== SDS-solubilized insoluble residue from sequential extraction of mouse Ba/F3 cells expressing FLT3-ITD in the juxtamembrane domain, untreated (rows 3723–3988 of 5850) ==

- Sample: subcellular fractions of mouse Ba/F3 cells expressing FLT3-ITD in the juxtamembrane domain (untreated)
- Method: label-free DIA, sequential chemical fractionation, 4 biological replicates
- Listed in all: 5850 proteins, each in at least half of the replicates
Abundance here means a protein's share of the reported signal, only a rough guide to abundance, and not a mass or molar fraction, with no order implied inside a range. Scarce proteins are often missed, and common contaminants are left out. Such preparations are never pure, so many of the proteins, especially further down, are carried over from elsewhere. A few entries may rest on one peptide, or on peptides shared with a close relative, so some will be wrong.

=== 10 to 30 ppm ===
- Acetoacetyl-CoA synthetase (Aacs) | known location: cytoplasm and cytosol
- Multidrug resistance-associated protein 1 (Abcc1) | known location: cell membrane and basolateral cell membrane
- Acyl-CoA dehydrogenase family member 11 (Acad11) | known location: peroxisome and mitochondrion
- Arf-GAP with coiled-coil, ANK repeat and PH domain-containing protein 2 (Acap2) | known location: endosome membrane and cell membrane
- Acylphosphatase-1 (Acyp1)
- Disintegrin and metalloproteinase domain-containing protein 8 (Adam8) | known location: membrane
- 1-acyl-sn-glycerol-3-phosphate acyltransferase gamma (Agpat3) | known location: endoplasmic reticulum and nucleus
- A-kinase anchor protein 8-like (Akap8l) | known location: nucleus and pml body
- RAC-alpha serine/threonine-protein kinase (Akt1) | known location: cytoplasm and nucleus
- Ankhd1
- AP-3 complex subunit delta-1 (Ap3d1) | known location: cytoplasm and Golgi
- Amyloid beta A4 precursor protein-binding family B member 1-interacting protein (Apbb1ip) | known location: cell membrane and cell projection
- E3 ubiquitin-protein ligase ARIH2 (Arih2) | known location: nucleus and cytoplasm
- Armadillo repeat-containing protein 8 (Armc8) | known location: nucleus and cytoplasm
- Arrestin domain-containing protein 1 (Arrdc1) | known location: cell membrane
- Polycomb group protein ASXL1 (Asxl1) | known location: nucleus
- Cyclic AMP-dependent transcription factor ATF-6 beta (Atf6b) | known location: endoplasmic reticulum and nucleus
- Autophagy-related protein 2 homolog B (Atg2b) | known location: preautophagosomal structure membrane and lipid droplet
- V-type proton ATPase subunit G 1 (Atp6v1g1) | known location: apical cell membrane
- Ataxin-7-like protein 3 (Atxn7l3) | known location: nucleus
- von Willebrand factor A domain-containing protein 5A (AW551984)
- BAR/IMD domain-containing adapter protein 2 (Baiap2) | known location: cytoplasm and membrane
- Bcl-2-like protein 11 (Bcl2l11) | known location: membrane and mitochondrion
- Bifunctional apoptosis regulator (Bfar) | known location: endoplasmic reticulum
- BH3-interacting domain death agonist (Bid) | known location: cytoplasm and mitochondrion
- Biliverdin reductase A (Blvra) | known location: cytoplasm and cytosol
- Bromodomain-containing protein 9 (Brd9) | known location: nucleus
- Calcium-binding protein 39 (Cab39) | known location: cytoplasm
- Coiled-coil and C2 domain-containing protein 1B (Cc2d1b) | known location: nucleus
- Cyclin-Q (Ccnq)
- Cell division cycle protein 20 homolog (Cdc20) | known location: cytoplasm and cytoskeleton
- Cyclin-dependent kinase 2-associated protein 1 (Cdk2ap1) | known location: nucleus and chromosome
- Mitochondrial tRNA methylthiotransferase CDK5RAP1 (Cdk5rap1) | known location: mitochondrion
- Phosphatidate cytidylyltransferase 2 (Cds2) | known location: endoplasmic reticulum
- Centrosomal protein of 135 kDa (Cep135) | known location: cytoplasm and cytoskeleton
- Coiled-coil-helix-coiled-coil-helix domain-containing protein 7 (Chchd7) | known location: mitochondrion
- Charged multivesicular body protein 1B2 (Chmp1b2) | known location: cytoplasm and cytosol
- Anamorsin (Ciapin1) | known location: cytoplasm and nucleus
- Cyclin-dependent kinases regulatory subunit 2 (Cks2)
- Dual specificity protein kinase CLK2 (Clk2) | known location: nucleus
- COX assembly mitochondrial protein homolog (Cmc1) | known location: mitochondrion
- Conserved oligomeric Golgi complex subunit 4 (Cog4) | known location: cytoplasm and cytosol
- Conserved oligomeric Golgi complex subunit 7 (Cog7) | known location: Golgi
- COMM domain-containing protein 4 (Commd4) | known location: cytoplasm and nucleus
- COMM domain-containing protein 9 (Commd9) | known location: nucleus and cytoplasmic vesicle
- Dipeptidyl peptidase 1 (Ctsc) | known location: lysosome
- DDB1- and CUL4-associated factor 1 (Dcaf1) | known location: cytoplasm and nucleus
- Dynactin subunit 3 (Dctn3) | known location: cytoplasm and cytoskeleton
- DENN domain-containing protein 4B (Dennd4b) | known location: Golgi
- Microprocessor complex subunit DGCR8 (Dgcr8) | known location: nucleus and nucleolus
- DnaJ homolog subfamily B member 4 (Dnajb4) | known location: cytoplasm and cell membrane
- DnaJ homolog subfamily C member 17 (Dnajc17) | known location: cytoplasm and nucleus
- Auxilin (Dnajc6) | known location: cytoplasmic vesicle and clathrin-coated vesicle
- Dipeptidyl peptidase 3 (Dpp3) | known location: cytoplasm and cytosol
- Dystonin (Dst) | known location: cytoplasm and cytoskeleton
- Transcription factor E2F6 (E2f6) | known location: nucleus
- Protein ECT2 (Ect2) | known location: nucleus and cytoplasm
- ER degradation-enhancing alpha-mannosidase-like protein 3 (Edem3) | known location: endoplasmic reticulum
- Interferon-induced, double-stranded RNA-activated protein kinase (Eif2ak2) | known location: cytoplasm and nucleus
- Elongator complex protein 2 (Elp2) | known location: cytoplasm and nucleus
- Elongator complex protein 3 (Elp3) | known location: cytoplasm and nucleus
- Echinoderm microtubule-associated protein-like 2 (Eml2) | known location: cytoplasm and cytoskeleton
- Echinoderm microtubule-associated protein-like 3 (Eml3) | known location: cytoplasm and cytoskeleton
- Enolase-phosphatase E1 (Enoph1) | known location: cytoplasm and nucleus
- DNA excision repair protein ERCC-6-like (Ercc6l) | known location: chromosome and centromere
- Histone-lysine N-methyltransferase EZH1 (Ezh1) | known location: nucleus
- Fatty acyl-CoA reductase 2 (Far2) | known location: peroxisome
- Protein fem-1 homolog B (Fem1b) | known location: cytoplasm and nucleus
- Fidgetin-like protein 1 (Fignl1) | known location: nucleus and cytoplasm
- Protein FMC1 homolog (Fmc1) | known location: mitochondrion
- Lysosomal alpha-glucosidase (Gaa) | known location: lysosome
- Gamma-aminobutyric acid receptor-associated protein-like 2 (Gabarapl2) | known location: cytoplasmic vesicle and autophagosome
- Polypeptide N-acetylgalactosaminyltransferase 3 (Galnt3) | known location: Golgi
- Gba
- Glycine cleavage system H protein, mitochondrial (Gcsh) | known location: mitochondrion
- Glucose-fructose oxidoreductase domain-containing protein 1 (Gfod1) | known location: secreted
- ARF GTPase-activating protein GIT1 (Git1) | known location: cytoplasm and presynapse
- ARF GTPase-activating protein GIT2 (Git2)
- Glutaredoxin-2, mitochondrial (Glrx2) | known location: mitochondrion and nucleus
- Glucocorticoid modulatory element-binding protein 2 (Gmeb2) | known location: nucleus and cytoplasm
- Aspartate aminotransferase, cytoplasmic (Got1) | known location: cytoplasm
- Gephyrin (Gphn) | known location: postsynaptic cell membrane and cell membrane
- Glycogen synthase kinase-3 alpha (Gsk3a)
- HAUS augmin-like complex subunit 4 (Haus4) | known location: cytoplasm and cytoskeleton
- HBS1-like protein (Hbs1l) | known location: cytoplasm
- Hematopoietic lineage cell-specific protein (Hcls1) | known location: mitochondrion
- DNA helicase B (Helb) | known location: nucleus and cytoplasm
- Probable E3 ubiquitin-protein ligase HERC4 (Herc4) | known location: cytoplasm and cytosol
- Beta-hexosaminidase subunit alpha (Hexa) | known location: lysosome
- Interleukin-2 receptor subunit alpha (Il2ra) | known location: membrane
- Inverted formin-2 (Inf2) | known location: cytoplasm and perinuclear region
- INO80 complex subunit D (Ino80d) | known location: nucleus
- Importin-9 (Ipo9) | known location: cytoplasm and nucleus
- Interferon regulatory factor 3 (Irf3) | known location: cytoplasm and nucleus
- Immunity-related GTPase family M protein 1 (Irgm1) | known location: Golgi and cell membrane
- Tyrosine-protein kinase JAK3 (Jak3) | known location: endomembrane system and cytoplasm
- KAT8 regulatory NSL complex subunit 2 (Kansl2) | known location: nucleus and mitochondrion
- KAT8 regulatory NSL complex subunit 3 (Kansl3) | known location: nucleus and mitochondrion
- Kinesin-like protein KIF15 (Kif15) | known location: cytoplasm and cytoskeleton
- Kinesin light chain 1 (Klc1) | known location: cell projection and growth cone
- Krueppel-like factor 13 (Klf13) | known location: nucleus
- Kelch-like protein 7 (Klhl7) | known location: nucleus and cytoplasm
- Kinase suppressor of Ras 1 (Ksr1) | known location: cytoplasm and membrane
- Lethal(3)malignant brain tumor-like protein 2 (L3mbtl2) | known location: nucleus
- Ragulator complex protein LAMTOR4 (Lamtor4) | known location: lysosome
- Probable leucine--tRNA ligase, mitochondrial (Lars2) | known location: mitochondrion
- Lipid droplet-associated hydrolase (Ldah) | known location: lipid droplet and endoplasmic reticulum
- Leukocyte receptor cluster member 1 homolog (Leng1)
- LETM1 domain-containing protein 1 (Letmd1) | known location: mitochondrion and nucleus
- Leukocyte-specific transcript 1 protein (Lst1) | known location: membrane
- Acyl-protein thioesterase 1 (Lypla1) | known location: cytoplasm and cell membrane
- Mitogen-activated protein kinase kinase kinase kinase 1 (Map4k1)
- Muscleblind-like protein 1 (Mbnl1) | known location: nucleus and cytoplasm
- Membrane-bound glycerophospholipid O-acyltransferase 1 (Mboat1) | known location: endoplasmic reticulum
- Mediator of RNA polymerase II transcription subunit 18 (Med18) | known location: nucleus
- N(6)-adenosine-methyltransferase non-catalytic subunit METTL14 (Mettl14) | known location: nucleus
- Methyltransferase-like 26 (Mettl26)
- Protein-L-histidine N-pros-methyltransferase (Mettl9) | known location: endoplasmic reticulum and mitochondrion
- [F-actin]-monooxygenase MICAL1 (Mical1) | known location: cytoplasm and cytoskeleton
- Mesoderm induction early response protein 1 (Mier1) | known location: nucleus
- Corrinoid adenosyltransferase MMAB (Mmab) | known location: mitochondrion
- Motile sperm domain-containing protein 2 (Mospd2) | known location: endoplasmic reticulum
- Large ribosomal subunit protein uL3m (Mrpl3) | known location: mitochondrion
- Mucin-13 (Muc13) | known location: cell membrane and secreted
- MYG1 exonuclease (Myg1) | known location: nucleus and nucleoplasm
- SOSS complex subunit B2 (Nabp1) | known location: nucleus
- ATP-dependent (S)-NAD(P)H-hydrate dehydratase (Naxd) | known location: mitochondrion
- Neutral cholesterol ester hydrolase 1 (Nceh1) | known location: cell membrane and microsome
- Neutrophil cytosol factor 1 (Ncf1) | known location: cytoplasm and cytosol
- Serine/threonine-protein kinase Nek6 (Nek6) | known location: cytoplasm and nucleus
- Nuclear factor 1 C-type (Nfic) | known location: nucleus
- Nicotinamide/nicotinic acid mononucleotide adenylyltransferase 1 (Nmnat1) | known location: nucleus and cytoplasm
- Neurogenic locus notch homolog protein 2 (Notch2) | known location: cell membrane and nucleus
- Puromycin-sensitive aminopeptidase (Npepps) | known location: cytoplasm and cytosol
- NudC domain-containing protein 1 (Nudcd1) | known location: cytoplasm and nucleus
- Kinetochore protein Nuf2 (Nuf2) | known location: nucleus and chromosome
- Protein numb homolog (Numb) | known location: cell membrane and endosome membrane
- Deubiquitinase OTUD6B (Otud6b)
- Oxidoreductase NAD-binding domain-containing protein 1 (Oxnad1)
- Protein kinase C and casein kinase substrate in neurons protein 2 (Pacsin2) | known location: cytoplasm and cytoskeleton
- Polyadenylate-binding protein-interacting protein 1 (Paip1) | known location: cytoplasm
- Protein mono-ADP-ribosyltransferase PARP16 (Parp16) | known location: endoplasmic reticulum
- Polycomb group RING finger protein 5 (Pcgf5) | known location: nucleus and nucleoplasm
- Programmed cell death protein 7 (Pdcd7) | known location: nucleus
- 2',5'-phosphodiesterase 12 (Pde12) | known location: mitochondrion
- Peptide deformylase, mitochondrial (Pdf) | known location: mitochondrion
- Pyruvate dehydrogenase protein X component, mitochondrial (Pdhx) | known location: mitochondrion
- p53 and DNA damage-regulated protein 1 (Pdrg1) | known location: cytoplasm
- Peroxisome assembly protein 26 (Pex26) | known location: peroxisome
- Pfdn4
- E3 SUMO-protein ligase PIAS1 (Pias1) | known location: nucleus and pml body
- PIH1 domain-containing protein 1 (Pih1d1) | known location: nucleus
- 1-phosphatidylinositol 4,5-bisphosphate phosphodiesterase gamma-2 (Plcg2) | known location: membrane raft
- Proteolipid protein 2 (Plp2) | known location: membrane
- Phospholipid scramblase 1 (Plscr1) | known location: cell membrane and nucleus
- Centrosomal protein POC5 (Poc5) | known location: cytoplasm and cytoskeleton
- Protoporphyrinogen oxidase (Ppox) | known location: mitochondrion
- Serine/threonine-protein phosphatase 2A catalytic subunit beta isoform (Ppp2cb) | known location: cytoplasm and nucleus
- Serine/threonine-protein phosphatase 4 regulatory subunit 2 (Ppp4r2) | known location: cytoplasm and cytoskeleton
- Serine/threonine-protein phosphatase 6 regulatory subunit 1 (Ppp6r1) | known location: cytoplasm
- Prolyl-tRNA synthetase associated domain-containing protein 1 (Prorsd1)
- Proline-rich protein 12 (Prr12) | known location: nucleus and postsynaptic density
- Proteasome subunit beta type-8 (Psmb8) | known location: cytoplasm and nucleus
- Pseudouridylate synthase 7 homolog (Pus7) | known location: nucleus
- Peroxisomal membrane protein 4 (Pxmp4) | known location: peroxisome
- Partner of Y14 and mago (Pym1) | known location: cytoplasm and nucleus
- Dihydropteridine reductase (Qdpr)
- Glutamyl-tRNA(Gln) amidotransferase subunit A, mitochondrial (Qrsl1) | known location: mitochondrion
- Sulfhydryl oxidase 2 (Qsox2) | known location: membrane
- Rab11 family-interacting protein 1 (Rab11fip1) | known location: recycling endosome and cytoplasmic vesicle
- Ras-related protein Rab-32 (Rab32) | known location: mitochondrion and cytoplasmic vesicle
- Rab3 GTPase-activating protein catalytic subunit (Rab3gap1) | known location: cytoplasm and endoplasmic reticulum
- Ral GTPase-activating protein subunit beta (Ralgapb)
- Ras GTPase-activating protein 3 (Rasa3)
- Retinoblastoma-associated protein (Rb1) | known location: nucleus and cytoplasm
- Ras and Rab interactor 3 (Rin3) | known location: cytoplasm and cytoplasmic vesicle
- RecQ-mediated genome instability protein 1 (Rmi1) | known location: nucleus
- E3 ubiquitin ligase Rnf121 (Rnf121) | known location: endoplasmic reticulum
- E3 ubiquitin-protein ligase RNF6 (Rnf6) | known location: nucleus and cytoplasm
- Rho-associated protein kinase 1 (Rock1) | known location: cytoplasm and cytoskeleton
- Rho-associated protein kinase 2 (Rock2) | known location: cytoplasm and cell membrane
- Ribonucleoside-diphosphate reductase large subunit (Rrm1) | known location: cytoplasm
- Runt-related transcription factor 2 (Runx2) | known location: nucleus and cytoplasm
- RWD domain-containing protein 1 (Rwdd1)
- Deoxynucleoside triphosphate triphosphohydrolase SAMHD1 (Samhd1) | known location: nucleus and chromosome
- Serine--tRNA ligase, mitochondrial (Sars2) | known location: mitochondrion
- SCY1-like protein 2 (Scyl2) | known location: cytoplasmic vesicle and clathrin-coated vesicle
- Syntenin-1 (Sdcbp) | known location: cell junction and focal adhesion
- Selenoprotein N (Selenon) | known location: endoplasmic reticulum
- Actin-histidine N-methyltransferase (Setd3) | known location: cytoplasm and nucleus
- Probable helicase senataxin (Setx) | known location: nucleus and nucleoplasm
- SH3 domain-containing kinase-binding protein 1 (Sh3kbp1) | known location: cytoplasm and cytoskeleton
- Serine hydroxymethyltransferase, cytosolic (Shmt1) | known location: cytoplasm
- NAD-dependent protein deacetylase sirtuin-2 (Sirt2) | known location: nucleus and cytoplasm
- Mitochondrial thiamine pyrophosphate carrier (Slc25a19) | known location: mitochondrion
- Mitochondrial adenyl nucleotide antiporter SLC25A23 (Slc25a23) | known location: mitochondrion
- Mitochondrial nicotinamide adenine dinucleotide transporter SLC25A51 (Slc25a51) | known location: mitochondrion
- Proton-coupled zinc antiporter SLC30A1 (Slc30a1) | known location: cell membrane and basolateral cell membrane
- Slc37a4
- Stromal membrane-associated protein 2 (Smap2) | known location: cytoplasm
- Small integral membrane protein 8 (Smim8) | known location: membrane
- U11/U12 small nuclear ribonucleoprotein 35 kDa protein (Snrnp35) | known location: nucleus
- Single-stranded DNA-binding protein 3 (Ssbp3) | known location: nucleus
- Microtubule nucleation factor SSNA1 (Ssna1) | known location: nucleus and cytoplasm
- Alpha-N-acetyl-neuraminyl-2,3-beta-galactosyl-1,3-N-acetyl-galactosaminide alpha-2,6-sialyltransferase (St6galnac4) | known location: Golgi
- CMP-N-acetylneuraminate-poly-alpha-2,8-sialyltransferase (St8sia4) | known location: Golgi and secreted
- Signal transducer and activator of transcription 2 (Stat2) | known location: cytoplasm and nucleus
- Syntaxin-6 (Stx6) | known location: Golgi and recycling endosome membrane
- Syntaxin-binding protein 1 (Stxbp1) | known location: cytoplasm and cytosol
- TGF-beta-activated kinase 1 and MAP3K7-binding protein 1 (Tab1) | known location: cytoplasm and cytosol
- Translational activator of cytochrome c oxidase 1 (Taco1) | known location: mitochondrion
- Transcription initiation factor TFIID subunit 13 (Taf13) | known location: nucleus
- TATA box-binding protein-associated factor RNA polymerase I subunit B (Taf1b) | known location: nucleus and nucleolus
- Serine/threonine-protein kinase TAO2 (Taok2) | known location: cytoplasmic vesicle membrane and cytoplasm
- tRNA (guanosine(18)-2'-O)-methyltransferase TARBP1 (Tarbp1)
- TBC1 domain family member 31 (Tbc1d31) | known location: cytoplasm and cytoskeleton
- Tyrosyl-DNA phosphodiesterase 1 (Tdp1) | known location: nucleus and cytoplasm
- Transcription elongation factor, mitochondrial (Tefm) | known location: mitochondrion
- Testin (Tes) | known location: cytoplasm and cell junction
- Trimethylguanosine synthase (Tgs1) | known location: cytoplasm and nucleus
- Treslin (Ticrr) | known location: nucleus
- Tigger transposable element-derived protein 2 (Tigd2) | known location: nucleus
- Transmembrane protein 19 (Tmem19) | known location: membrane
- Transmembrane protein 223 (Tmem223) | known location: mitochondrion
- Transmembrane protein 245 (Tmem245) | known location: membrane
- Transmembrane protein 59 (Tmem59) | known location: late endosome membrane and lysosome
- Tumor necrosis factor alpha-induced protein 8 (Tnfaip8) | known location: cytoplasm
- TOM1-like protein 1 (Tom1l1) | known location: Golgi and endosome membrane
- DNA topoisomerase 3-alpha (Top3a) | known location: mitochondrion
- E3 ubiquitin-protein ligase TRAIP (Traip) | known location: nucleus and nucleoplasm
- Tripartite motif-containing protein 59 (Trim59) | known location: endoplasmic reticulum
- Transient receptor potential cation channel subfamily M member 7 (Trpm7) | known location: cell membrane and cytoplasmic vesicle membrane
- Translocator protein (Tspo) | known location: mitochondrion and membrane
- Ttc37
- Tubulin--tyrosine ligase-like protein 12 (Ttll12) | known location: cytoplasm and midbody
- Alpha-taxilin (Txlna)
- Thymidylate synthase (Tyms) | known location: nucleus and cytoplasm
- Splicing factor U2AF 26 kDa subunit (U2af1l4) | known location: nucleus and cytoplasm
- Ubiquitin-like protein 3 (Ubl3) | known location: cell membrane
- E3 ubiquitin-protein ligase UBR4 (Ubr4) | known location: cytoplasm and cytoskeleton
- E3 ubiquitin-protein ligase UBR5 (Ubr5) | known location: nucleus and cytoplasm
- Ubiquitin-fold modifier-conjugating enzyme 1 (Ufc1)
- Ubiquitin carboxyl-terminal hydrolase 48 (Usp48) | known location: cytoplasm and nucleus
- Deubiquitinating protein VCPIP1 (Vcpip1) | known location: nucleus and cytoplasm
- Vacuolar protein sorting-associated protein 11 homolog (Vps11) | known location: late endosome membrane and lysosome
- Vacuolar protein sorting-associated protein 18 homolog (Vps18) | known location: late endosome membrane and lysosome
- Vacuolar protein sorting-associated protein 28 homolog (Vps28) | known location: cell membrane and late endosome membrane
- VPS35 endosomal protein-sorting factor-like (Vps35l) | known location: membrane and endosome
- Vacuolar protein sorting-associated protein 37B (Vps37b) | known location: late endosome membrane
- WASH complex subunit 5 (Washc5) | known location: cytoplasm and cytosol
- WD repeat-containing protein 91 (Wdr91) | known location: early endosome membrane and late endosome membrane
- Wrb
- Exportin-4 (Xpo4) | known location: cytoplasm and nucleus
- Exportin-5 (Xpo5) | known location: nucleus and cytoplasm
- Protein YIPF3 (Yipf3) | known location: cell membrane and Golgi
- 3'-5' RNA helicase YTHDC2 (Ythdc2) | known location: cytoplasm and perinuclear region
- Zbtb2
- Zfp444
- Zfp655
- Zinc finger protein 809 (Zfp809) | known location: nucleus
- Zinc finger protein with KRAB and SCAN domains 3 (Zkscan3) | known location: nucleus and cytoplasm
- Zinc finger matrin-type protein 3 (Zmat3) | known location: nucleus and nucleolus
- Zinc finger MYM-type protein 5 (Zmym5) | known location: nucleus
- Zinc finger protein 668 (Znf668) | known location: nucleus
- Zinc finger and SCAN domain-containing protein 26 (Zscan26) | known location: nucleus
- ZZ-type zinc finger-containing protein 3 (Zzz3) | known location: nucleus